== Pentatricopeptide repeat-containing protein At1g10270 (GRP23) in Arabidopsis thaliana [Q9SY69] ==

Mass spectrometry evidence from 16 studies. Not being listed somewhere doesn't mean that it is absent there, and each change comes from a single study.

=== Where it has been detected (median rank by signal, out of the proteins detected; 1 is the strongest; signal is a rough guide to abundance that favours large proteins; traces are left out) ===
cell suspension culture [#960 of 4800 (1 study)]
mature pollen [#860 of 3700 (1 study)]
embryo [#1300 of 1900 (1 study)]
cultured cells [#2500 of 4700 (2 studies, 1900 to 3100)]
root [#3100 of 6200 (2 studies, 2600 to 3700)]
whole plant [#4300 of 8500 (2 studies, 3800 to 4700)]
seed [#4600 of 7800 (1 study)]

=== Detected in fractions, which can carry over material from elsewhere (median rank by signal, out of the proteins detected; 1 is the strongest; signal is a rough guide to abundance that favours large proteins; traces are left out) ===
cell suspension culture, soluble fraction [#1200 of 6000 (1 study)]

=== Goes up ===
ciaf1-1 mutant vs wild type Col-0 — leaves of mature rosette of Arabidopsis thaliana — 1.6x (n=2)
lon1-1 mutant vs wild type Col-0 — 8-day-old dark-grown seedlings of Arabidopsis thaliana — 2.7x (n=3)

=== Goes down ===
nitrogen starvation vs control with nitrogen — Arabidopsis thaliana Col-0 plants — 5.3x (n=4)
nitrogen starvation vs control with nitrogen, in atg5 knockout — Arabidopsis thaliana plants — 6.2x (n=4)

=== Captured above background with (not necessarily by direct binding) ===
M1-linked tetraubiquitin pull-down vs monoubiquitin — pull-downs from leaves of four-week-old Arabidopsis thaliana plants 24 h after inoculation with Pseudomonas syringae pv. maculicola ES4326 — quantified only in M1 chains (n=3)
mtIF3-HA pull-down vs wild-type control pull-down — anti-HA pull-downs from mitochondria purified from Arabidopsis thaliana — quantified only in mtIF3-HA (n=2)
GFP-AGO1 pull-down vs Col-0 (no GFP) control pull-down, both after 1 h at 37°C — anti-GFP pull-downs from Arabidopsis thaliana seedlings — quantified only in GFP-AGO1 bait (n=4)